Kryptolebias marmoratus NADH dehydrogenase [ubiquinone] 1 alpha subcomplex subunit 12 (XP_017267008.1)

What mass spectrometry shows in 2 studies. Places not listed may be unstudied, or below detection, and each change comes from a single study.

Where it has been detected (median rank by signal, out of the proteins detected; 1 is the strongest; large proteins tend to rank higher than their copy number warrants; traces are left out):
* liver; #440 of 800 (1 study)
* brain; #480 of 810 (1 study)
* forebrain; #720 of 1200 (1 study)